Title: KRT8 Keratin, type II cytoskeletal 8, Equus caballus

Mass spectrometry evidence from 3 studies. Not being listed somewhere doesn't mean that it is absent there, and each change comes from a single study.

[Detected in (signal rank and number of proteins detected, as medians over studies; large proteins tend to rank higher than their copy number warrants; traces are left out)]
yolk sac fluid: rank 3 of 660 (1 study)
uterine fluid: rank 160 of 360 (1 study)
deep digital flexor tendon: rank 1000 of 3900 (1 study)
endometrium: rank 800 of 2000 (1 study)
superficial digital flexor tendon: rank 1800 of 4600 (1 study)
common digital extensor tendon: rank 2000 of 3800 (1 study)

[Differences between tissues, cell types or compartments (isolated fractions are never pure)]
deep digital flexor tendon vs common digital extensor tendon — Equus caballus — 2.1-fold higher (n=19)